== CYP4F22, Ultra-long-chain fatty acid omega-hydroxylase, Homo sapiens ==

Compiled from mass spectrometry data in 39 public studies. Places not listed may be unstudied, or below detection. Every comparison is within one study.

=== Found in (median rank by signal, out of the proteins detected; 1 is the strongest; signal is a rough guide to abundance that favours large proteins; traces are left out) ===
• iPSC-derived neural stem cells (Homo sapiens with Zika virus) | rank 240 of 1500 (1 study)
• iPSC-derived neural stem cells | rank 240 of 1500 (1 study)
• organotypic epidermis | rank 700 of 6700 (1 study)
• Ewing sarcoma xenograft tumors (Homo sapiens with Mus musculus) | rank 790 of 5600 (1 study)
• iPSC-derived neural stem cells (Homo sapiens with Dengue virus) | rank 470 of 1500 (1 study)
• stratum corneum | rank 820 of 3500 (1 study)
• A673 cells | rank 1500 of 5900 (2 studies, 580 to 2400)
• skin organoid epidermis | rank 1900 of 7100 (1 study)
• Ewing sarcoma cells | rank 2100 of 7300 (1 study)
• primary hepatocytes | rank 2300 of 5400 (2 studies, 1200 to 3400)
• hepatocytes | rank 2300 of 3500 (1 study)
• skin | rank 2900 of 5200 (3 studies, 900 to 3000)
• melanoma | rank 3200 of 4800 (1 study)
• liver | rank 3900 of 6100 (3 studies, 3400 to 5100)
• Jurkat cells | rank 4600 of 7500 (1 study)
• KYSE-270 cells | rank 4900 of 8300 (1 study)
• head and neck squamous cell carcinoma tumor | rank 6200 of 9200 (1 study)

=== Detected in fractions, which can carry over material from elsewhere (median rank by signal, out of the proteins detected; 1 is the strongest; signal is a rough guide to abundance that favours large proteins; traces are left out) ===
• Ewing sarcoma xenograft tumors, plasma membrane (Homo sapiens with Mus musculus) | rank 150 of 1800 (1 study)

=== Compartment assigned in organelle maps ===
• endoplasmic reticulum | liver, SGBS adipocytes

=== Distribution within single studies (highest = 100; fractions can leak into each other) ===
• bone cancer cell lines 100, pleura cancer cell lines 5, kidney cancer cell lines 3, liver cancer cell lines 1
• CCRF-HSB-2 cells 100, TALL-104 cells 56, A3 cells 30, KARPAS-45 cells 17, down to MOLT-14 cells 8

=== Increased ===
• doxycycline-induced EWSR1-ERG knockdown vs untreated — human CHLA-25 Ewing sarcoma cells with doxycycline-inducible EWSR1-ERG shRNA — 1.7-fold (n=3)
• Torin plus ATR inhibitor vs Torin alone — cultured human cells (FamB set) — 1.8-fold (n=4)
• toxic epidermal necrolysis vs healthy skin — pan-cytokeratin-positive keratinocytes laser-microdissected from FFPE skin biopsies of people — 3-fold (n=5)
• 14 days on 2D polystyrene vs day 0 — CD34-positive hematopoietic stem cells from mobilized peripheral blood of healthy donors, expanded in vitro — 1.9-fold (n=4)
• 14 days on 3D PDMS scaffolds vs day 0 — CD34-positive hematopoietic stem cells from mobilized peripheral blood of healthy donors, expanded in vitro — 2.2-fold (n=4)
• lesional vs non-lesional skin of psoriasis patients — laser-microdissected inner epidermis (excluding stratum corneum) of human skin biopsies — 1.6-fold (n=8)
• hepatocellular carcinoma vs intrahepatic cholangiocarcinoma on normal liver — fresh-frozen tumour tissue from patients with liver or bile duct cancers — 7.5-fold (n=6)
• wild-type FLI1 overexpression vs empty vector — human MEG-01 megakaryoblastic cells — 1.6-fold (n=4)
• IFN-γ (48 h) vs no IFN-γ, both with negative control siRNA — human NCI-H1944 lung adenocarcinoma cells — 1.4-fold (n=3)

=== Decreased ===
• doxycycline-induced EWSR1-FLI1 knockdown vs untreated — human A673 Ewing sarcoma cells with doxycycline-inducible EWSR1-FLI1 shRNA — 2.9-fold (n=3)
• doxycycline-induced EWSR1-FLI1 knockdown vs untreated — human CHLA-10 Ewing sarcoma cells with doxycycline-inducible EWSR1-FLI1 shRNA — 1.7-fold (n=3)
• embryoid body differentiation vs undifferentiated stem cells — embryoid bodies differentiated from human HS980 embryonic stem cells vs human HS980 embryonic stem cells — 2.1-fold (n=3)
• doxycycline-induced EWSR1-FLI1 knockdown vs untreated — human EW-1 Ewing sarcoma cells with doxycycline-inducible EWSR1-FLI1 shRNA — 1.6-fold (n=3)
• doxycycline-induced EWSR1-FLI1 knockdown vs untreated — human EW-22 Ewing sarcoma cells with doxycycline-inducible EWSR1-FLI1 shRNA — 1.7-fold (n=3)
• doxycycline-induced EWSR1-FLI1 knockdown vs untreated — human EW-24 Ewing sarcoma cells with doxycycline-inducible EWSR1-FLI1 shRNA — 1.9-fold (n=3)
• doxycycline-induced EWSR1-ERG knockdown vs untreated — human EW-3 Ewing sarcoma cells with doxycycline-inducible EWSR1-ERG shRNA — 2.2-fold (n=3)
• doxycycline-induced EWSR1-FLI1 knockdown vs untreated — human EW-7 Ewing sarcoma cells with doxycycline-inducible EWSR1-FLI1 shRNA — 2.5-fold (n=3)
• auxin-induced UPF1 depletion (15 h) vs DMSO — human HCT116 cells with auxin-inducible degron-tagged UPF1 — 1.6-fold (n=5)
• PHD2 and GSTP1 double knockout vs control — human HT29 colorectal cancer cells — 1.9-fold (n=3)
• autoimmune hepatitis vs metabolic dysfunction-associated steatotic liver disease — liver tissue of adults — 1.5-fold (n=15)
• CL1-5 cell line vs CL1-0 cell line — membrane proteins from human lung adenocarcinoma cell lines — quantified only in CL1-0 (n=3)
• long-term estrogen-deprived (LTED) vs parental, both serum-starved and unstimulated — human MCF7 breast cancer cells — quantified only in parental 0 min (n=3)
• doxycycline-induced EWSR1-FLI1 knockdown vs untreated — human MHH-ES-1 Ewing sarcoma cells with doxycycline-inducible EWSR1-FLI1 shRNA — 3.3-fold (n=3)
• doxycycline-induced EWSR1-FLI1 knockdown vs untreated — human RD-ES Ewing sarcoma cells with doxycycline-inducible EWSR1-FLI1 shRNA — 5.5-fold (n=3)
• 10 µM TBBPA vs DMSO (4 days) — in vitro differentiated human SGBS adipocytes — 6.9-fold (n=4)
• rosiglitazone vs DMSO (8 days) — in vitro differentiated human SGBS adipocytes — 6.4-fold (n=3)
• 10 µM TBBPA vs DMSO (8 days) — in vitro differentiated human SGBS adipocytes — 15-fold (n=4)
• 10 µM TBBPS vs DMSO (8 days) — in vitro differentiated human SGBS adipocytes — 5.1-fold (n=4); this study has 2 more such comparisons
• doxycycline-induced EWSR1-FLI1 knockdown vs untreated — human SK-ES-1 Ewing sarcoma cells with doxycycline-inducible EWSR1-FLI1 shRNA — 1.6-fold (n=3)
• reconditioning with whole blood vs decellularized — tissue-engineered human veins — 1.9-fold (n=15)